Title: Macaca mulatta Protein tyrosine phosphatase receptor type N (PTPRN)

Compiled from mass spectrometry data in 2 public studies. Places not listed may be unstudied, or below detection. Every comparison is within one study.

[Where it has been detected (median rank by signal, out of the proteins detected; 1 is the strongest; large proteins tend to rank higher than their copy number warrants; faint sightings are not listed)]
- cerebrospinal fluid [no. 500 of 750 (1 study)]
- adrenal gland [no. 3200 of 7100 (1 study)]
- frontal pole [no. 3400 of 6000 (1 study)]
- superior temporal gyrus [no. 3500 of 6000 (1 study)]
- hippocampus [no. 3600 of 5800 (1 study)]
- supramarginal gyrus [no. 4000 of 6200 (1 study)]